Homo sapiens Myosin light chain 4 (MYL4)

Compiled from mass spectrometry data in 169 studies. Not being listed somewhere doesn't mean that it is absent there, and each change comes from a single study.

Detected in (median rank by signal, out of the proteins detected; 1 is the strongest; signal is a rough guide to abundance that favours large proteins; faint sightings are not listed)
* right atrial appendage | #3 of 3900 (1 study)
* cardiac organoids | #6 of 5200 (2 studies, 2 to 9)
* right atrium | #9 of 5200 (2 studies, 5 to 13)
* left atrium | #12 of 5300 (1 study)
* cardiac microtissue | #15 of 3300 (1 study)
* iPSC-derived cardiomyocytes | #50 of 4600 (8 studies, middle half 15 to 160)
* iPSC-derived cardiac cells | #65 of 6800 (1 study)
* heart | #45 of 2800 (5 studies, 27 to 120)
* interventricular septum | #76 of 5400 (1 study)
* stem cell-derived cardiomyocyte aggregates | #69 of 4000 (1 study)
* left atrial appendage | #59 of 2200 (1 study)
* anus | #100 of 2600 (1 study)
* left ventricle myocardium | #97 of 1800 (2 studies, 22 to 170)
* myocardium | #130 of 2800 (1 study)
* left ventricle | #170 of 5000 (5 studies, 46 to 280)
* HEL92.1.7 cells | #200 of 5800 (1 study)
* UT-7 cells | #240 of 5900 (1 study)
* skeletal muscle | #150 of 2300 (12 studies, middle half 39 to 430)
* myotubes | #180 of 2300 (2 studies, 48 to 300)
* thyroid | #200 of 2200 (1 study)
* SET-2 cells | #340 of 5900 (1 study)
* heart left ventricle | #250 of 3100 (5 studies, 160 to 450)
* bone marrow reticulocytes | #190 of 1700 (1 study)
* tonsil | #240 of 2200 (1 study)
* MEG-01 cells | #520 of 7300 (2 studies, 360 to 670)
* umbilical artery | #150 of 500 (1 study)
* skeletal muscle fibers | #340 of 1700 (4 studies, 13 to 800)
* HEL cells | #630 of 5500 (1 study)
* lymph | #140 of 250 (1 study)
* K562 cells | #700 of 5900 (23 studies, middle half 510 to 1300)
* reticulocytes | #320 of 1200 (1 study)
* myoblasts (Homo sapiens with Zika virus) | #550 of 3300 (1 study)
* mitral valve | #480 of 1900 (2 studies, 180 to 780)
* head and neck squamous cell carcinoma tumor | #1200 of 9200 (1 study)
* myoblasts | #670 of 2700 (2 studies, 560 to 780)
* articular cartilage | #310 of 490 (1 study)
* H460 cells | #1100 of 6500 (1 study)
* hESC-derived organoids | #1200 of 7200 (1 study)
* choroid plexus organoids | #1200 of 6300 (1 study)
* red blood cells | #420 of 800 (4 studies, 180 to 470)
* induced hepatocytes | #1100 of 5900 (1 study)
* blood | #700 of 2000 (2 studies, 320 to 1100)
* nasal mucosa | #890 of 2400 (2 studies, 500 to 1300)
* vertebra | #1400 of 5700 (1 study)
* pelvis | #1400 of 5400 (1 study)
* pelvis bone marrow | #1500 of 5500 (1 study)
* type 2 skeletal muscle fibers | #950 of 1900 (1 study)
* iPSC-derived myoblasts | #1700 of 5700 (1 study)
* skull | #1600 of 5100 (1 study)
* coronary artery smooth muscle cells | #1500 of 3600 (2 studies)
* trigeminal ganglion | #1200 of 2300 (1 study)
* lymph node | #1200 of 2000 (1 study)
* teratoma | #1600 of 3400 (1 study)
* type 1 skeletal muscle fibers | #1200 of 1900 (1 study)
* iPSC-derived cardioids | #1900 of 4600 (1 study)
* skull bone marrow | #1900 of 4300 (1 study)
* decidua | #1300 of 1900 (1 study)
* cardiac fibroblasts | #1900 of 3900 (1 study)
* visceral adipose tissue | #1500 of 2500 (1 study)
* cerebral organoids | #2300 of 5400 (2 studies, 1800 to 2700)
* placental villi | #1800 of 3200 (1 study)
* ovarian tumor | #3000 of 8900 (1 study)
* MO3.13 cells | #1700 of 2600 (2 studies, 1400 to 2000)
* Purkinje cells | #2000 of 3400 (1 study)
* embryoid bodies | #2900 of 7200 (1 study)
* NALM-6 cells | #3200 of 8100 (1 study)
* imBMEP-A cells | #2200 of 3500 (1 study)
* vertebra bone marrow | #2700 of 5400 (1 study)
* MOLT-4 cells | #2800 of 5600 (2 studies, 2800 to 2900)
* thyroid gland | #2400 of 4100 (2 studies)
* occipital artery | #2500 of 4200 (1 study)
* temporal artery | #2500 of 4200 (1 study)
* placental villi (Homo sapiens with Zika virus) | #2200 of 3200 (1 study)
* skeletal muscle myotubes | #2400 of 3600 (1 study)
* lentoid bodies | #3900 of 8700 (1 study)
* RH36 cells | #2700 of 4300 (1 study)
* TEX cells | #3500 of 6800 (1 study)
* PC-3 cells | #3900 of 7700 (2 studies, 3500 to 4400)
* AML cells | #3500 of 6000 (1 study)
* bone marrow plasma cells | #3600 of 5900 (1 study)
* peripheral blood leukemia cells | #3700 of 5800 (1 study)
* thoracic aorta | #4100 of 6800 (1 study)
* D283 Med cells | #6200 of 9600 (1 study)
* T-REx-293 cells | #6100 of 8900 (1 study)

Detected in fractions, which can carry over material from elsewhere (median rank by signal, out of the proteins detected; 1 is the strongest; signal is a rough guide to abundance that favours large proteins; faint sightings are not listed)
* K562 cells, lysosomal insoluble fraction | #48 of 3600 (1 study)
* myotubes, culture medium | #110 of 2500 (1 study)
* iPSC-derived cardiomyocytes, culture medium | #120 of 1500 (1 study)
* K562 cells, lysosomes | #350 of 3700 (1 study)
* K562 cells, mitochondria insoluble fraction | #440 of 2700 (1 study)
* K562 cells, mitochondria soluble fraction | #410 of 2200 (1 study)
* red blood cells, membranes | #330 of 1100 (1 study)
* hippocampus, RIPA buffer extract | #970 of 4200 (1 study)
* K562 cells, mitochondria | #920 of 3100 (1 study)

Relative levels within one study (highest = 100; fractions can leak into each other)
* right atrium 100, left atrium 91, left ventricle 4
* embryoid bodies 100, induced pluripotent stem cells 12, foreskin fibroblasts 7
* embryoid bodies 100, foreskin fibroblasts 33, embryonic stem cells 31
* HEL92.1.7 cells 100, UT-7 cells 84, SET-2 cells 61, MV4-11 cells 1, down to OCI-AML3 cells 1
* COG-LL-402h cells 100, MOLT-3 cells 98, COG-LL-332h cells 66, MOLT-4 cells 49, down to COG-LL-394h cells 3
* stromal vascular fraction 100, white adipose tissue 59
* U2OS cells 100, RPE1 cells 24, HEK293T cells 16, HCT116 cells 7
* H929 cells extracellular vesicles 100, U266 cells extracellular vesicles 12
* bone marrow reticulocytes 100, reticulocytes 36, red blood cells 11

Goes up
* nsp15 H235A EndoU mutant vs wild-type SARS-CoV-2 (72 h), in human stem cell-derived lung alveolar type II epithelial cells: 2.4-fold (n=3)
* osteogenic induction for 14 days vs growth medium (day 0), mock control cells, in human ASC/TERT1 adipose-derived mesenchymal stem cells carrying an empty vector: quantified only in mock day 14 (n=3)
* bone marrow (immature) reticulocytes vs circulating reticulocytes, in human bone marrow reticulocytes vs human circulating reticulocytes isolated from peripheral blood: 2.6-fold (n=4)
* INCB054329 vs vehicle in DSP-corrected organoids, in human pluripotent stem cell-derived cardiac organoids (DM-matured) with corrected DSP gene: 1.6-fold (n=4)
* embryoid bodies vs iPSCs, in embryoid bodies differentiated from human hi12 iPSCs vs human hi12 induced pluripotent stem cells: 8.2-fold (n=3)
* embryoid body differentiation vs undifferentiated stem cells, in embryoid bodies differentiated from human H9 embryonic stem cells vs human H9 embryonic stem cells: 3.1-fold (n=3)
* embryoid body differentiation vs undifferentiated stem cells, in embryoid bodies differentiated from human HS980 embryonic stem cells vs human HS980 embryonic stem cells: 2.8-fold (n=3)
* polychromatophilic stage vs late basophilic stage, in FACS-sorted erythroid cells from in vitro differentiation of human CD34+ hematopoietic stem and progenitor cells: 1.6-fold (n=4)
* ATTR amyloidosis vs AL amyloidosis, in formalin-fixed paraffin-embedded endomyocardial biopsies from human heart: 1.7-fold (n=28)
* 14 days on 2D polystyrene vs day 0, in CD34-positive hematopoietic stem cells from mobilized peripheral blood of healthy donors, expanded in vitro: 5.5-fold (n=4)
* 14 days on 3D PDMS scaffolds vs day 0, in CD34-positive hematopoietic stem cells from mobilized peripheral blood of healthy donors, expanded in vitro: 6.6-fold (n=4)
* HNF4A DNA-binding domain deletion vs wild type, at day 16, in immature hepatocytes (day 16 of differentiation) derived from human embryonic stem cells: 4.5-fold (n=4)
* testosterone, follistatin and myokine cocktail combined vs untreated, in human embryonic stem cell-derived skeletal muscle myotubes (GENEA016 line) differentiated in culture: 2.1-fold (n=3)
* follistatin vs untreated, in human embryonic stem cell-derived skeletal muscle myotubes (GENEA016 line) differentiated in culture: 2.7-fold (n=3)
* day 7 vs day 0 of differentiation, in human imBMEP-A immortalized bone marrow erythroid progenitor cells: 4.1-fold (n=8)
* induced hepatocytes vs iPSCs, both control, in induced hepatocytes differentiated from human iPSCs in culture vs human induced pluripotent stem cells: quantified only in iHep control (n=5)
* day 1 vs day 0 of neuronal differentiation, in H9 human embryonic stem cells differentiating into induced neurons by NGN2 induction: 1.8-fold (n=2)
* day 2 vs day 0 of neuronal differentiation, in H9 human embryonic stem cells differentiating into induced neurons by NGN2 induction: 10-fold (n=2)
* day 4 vs day 0 of neuronal differentiation, in H9 human embryonic stem cells differentiating into induced neurons by NGN2 induction: 18-fold (n=2)
* day 6 vs day 0 of neuronal differentiation, in H9 human embryonic stem cells differentiating into induced neurons by NGN2 induction: 11-fold (n=2); this study has 3 more such comparisons
* pro-fibrotic conditions (no bFGF, higher seeding density) vs control (bFGF), in decellularized extracellular matrix deposited by iPSC-derived cardiac fibroblasts: 14-fold (n=3)
* day 60 vs day 5 of maturation, wild type, in human iPSC-derived cardiomyocytes: 100-fold (n=3)
* day 60 vs day 5 of maturation, cTnC D65A mutant, in human iPSC-derived cardiomyocytes: 15-fold (n=3)
* day 3 of neuronal differentiation vs undifferentiated iPSCs, in human KOLF2.1J iPSCs differentiated into neurons in culture: quantified only in day 3 (n=5)
* day 3 vs day 0 of doxycycline-induced NGN3 differentiation, in human NGN3-inducible iPSC-derived neurons (NGN3m line) differentiated in culture: quantified only in Day 3 (n=3)
* day 4 of differentiation vs day 0 iPSCs, in human Ff-I01 iPSCs differentiated into hepatocyte-like cells in 2D culture: 26-fold (n=2)
* day 7 of differentiation vs day 0 iPSCs, in human Ff-I01 iPSCs differentiated into hepatocyte-like cells in 2D culture: 13-fold (n=3)
* day 9 of differentiation vs day 0 iPSCs, in human Ff-I01 iPSCs differentiated into hepatocyte-like cells in 2D culture: 12-fold (n=3)
* day 11 of differentiation vs day 0 iPSCs, in human Ff-I01 iPSCs differentiated into hepatocyte-like cells in 2D culture: 11-fold (n=3); this study has 3 more such comparisons
* differentiation day 2 (48 h) vs proliferating myoblasts (day -1), in immortalized human KM155C25 skeletal muscle satellite cells: 2.3-fold (n=3)
* differentiation day 3 (72 h) vs proliferating myoblasts (day -1), in immortalized human KM155C25 skeletal muscle satellite cells: 5.7-fold (n=3)
* differentiation day 4 (96 h) vs proliferating myoblasts (day -1), in immortalized human KM155C25 skeletal muscle satellite cells: 7.9-fold (n=3)
* PMA vs untreated, in human MO3.13 oligodendroglial cell line: 6.6-fold (n=3)
* differentiation medium vs proliferation medium, in immortalized human skeletal muscle cells (7304.1 line) in differentiation medium vs immortalized human skeletal muscle cells (7304.1 line) in proliferation medium: 3.4-fold (n=3)
* IGF1 supplementation vs none, day 3 of differentiation, in primary human myotubes differentiated in culture from skeletal muscle myoblasts in serum-free medium: 2.7-fold (n=4)
* IGF1 supplementation vs none, day 5 of differentiation, in primary human myotubes differentiated in culture from skeletal muscle myoblasts in serum-free medium: 3.4-fold (n=4)
* IGF1 supplementation vs none, day 8 of differentiation, in primary human myotubes differentiated in culture from skeletal muscle myoblasts in serum-free medium: 2.4-fold (n=4)
* IGF1 supplementation vs none, day 9 of differentiation, in primary human myotubes differentiated in culture from skeletal muscle myoblasts in serum-free medium: 2.8-fold (n=4); this study has 3 more such comparisons
* STAU1 knockdown vs control, in human RD embryonal rhabdomyosarcoma cells: quantified only in STAU1 knockdown (n=3)
* 500 nM decitabine vs untreated, in human SKOV3-IP1 ovarian cancer cells: quantified only in decitabine (n=3)
* DOT1L inhibitor vs DMSO, in human SU-DHL-6 diffuse large B cell lymphoma cells: 2.8-fold (n=4)
* DOT1L inhibitor plus EZH2 inhibitor vs DMSO, in human SU-DHL-6 diffuse large B cell lymphoma cells: 2.5-fold (n=4)
* reconditioning with whole blood vs decellularized, in tissue-engineered human veins: 5.8-fold (n=15)

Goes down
* adrenocortical tumour vs normal adrenal tissue, in adrenal gland tissue from children: 2.7-fold (n=32)
* triple-negative breast tumor vs matched adjacent non-tumor tissue, in surgically resected breast tissue from patients with triple-negative breast cancer: 4.5-fold (n=9)
* day 17 of differentiation vs day 0, in human induced pluripotent stem cells differentiated into keratinocytes in culture: 3.4-fold (n=5)
* day 5 vs day 3 of doxycycline-induced NGN3 differentiation, in human NGN3-inducible iPSC-derived neurons (NGN3m line) differentiated in culture: 2.3-fold (n=3)
* ATP6V1E1 knockdown vs non-targeting control, in lysosomes isolated by Lyso-IP from human K562 CRISPRi cells (total lysosomal extract): 2.2-fold (n=3)
* aortic valve stenosis vs mitral valve regurgitation, in left ventricular myocardial tissue of human adults: 1.7-fold (n=17)
* EZH2 inhibitor vs DMSO, in human OCI-Ly18 diffuse large B cell lymphoma cells: 2.5-fold (n=4)
* DOT1L inhibitor plus EZH2 inhibitor vs DMSO, in human OCI-Ly18 diffuse large B cell lymphoma cells: 2.3-fold (n=4)
* erythrocytes vs circulating reticulocytes, in human erythrocytes isolated from peripheral blood vs human circulating reticulocytes isolated from peripheral blood: 3.3-fold (n=4)

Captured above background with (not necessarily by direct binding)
* CDK5RAP2 pull-down vs no-antibody control, both nocodazole-treated, in centrosome-bait immunoprecipitates from iPSC-derived human neural stem cells (day 15): quantified only in CDK5RAP2 nocodazole (n=4)
* StcE E447D pull-down vs unenriched lysate, in StcE E447D mucin pull-downs from human K562 leukemia cell lysate vs human K562 leukemia cell lysate: 130-fold (n=3)

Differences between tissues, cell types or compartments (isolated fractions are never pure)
* left atrium vs left ventricle, in human heart tissue biopsies from patients undergoing mitral valve surgery: 18-fold higher (n=3)
* blood vessels vs alveoli, in laser-microdissected formalin-fixed paraffin-embedded lung sections from people with idiopathic pulmonary fibrosis: 4.1-fold higher (n=3)
* type II vs type I fibers, before training, in Homo sapiens skeletal muscle: 3.5-fold higher (n=12)
* type II vs type I fibers, before training, in Homo sapiens skeletal muscle: 2.8-fold higher (n=12)

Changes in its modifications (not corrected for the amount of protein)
* K100 ubiquitylation (GlyGly on lysine) (P12829): atrial fibrillation vs sinus rhythm, in left atrial appendage tissue of patients undergoing cardiac valve surgery: 1.5-fold lower (n=3)
* K102 ubiquitylation (GlyGly on lysine) (P12829): atrial fibrillation vs sinus rhythm, in left atrial appendage tissue of patients undergoing cardiac valve surgery: 1.7-fold lower (n=3)
* K127 ubiquitylation (GlyGly on lysine) (P12829): atrial fibrillation vs sinus rhythm, in left atrial appendage tissue of patients undergoing cardiac valve surgery: 1.9-fold lower (n=3)
* K14 ubiquitylation (GlyGly on lysine) (P12829): atrial fibrillation vs sinus rhythm, in left atrial appendage tissue of patients undergoing cardiac valve surgery: 1.8-fold lower (n=3)
* K42 ubiquitylation (GlyGly on lysine) (P12829): atrial fibrillation vs sinus rhythm, in left atrial appendage tissue of patients undergoing cardiac valve surgery: 1.7-fold lower (n=3)
* K45 ubiquitylation (GlyGly on lysine) (P12829): atrial fibrillation vs sinus rhythm, in left atrial appendage tissue of patients undergoing cardiac valve surgery: 1.6-fold lower (n=3)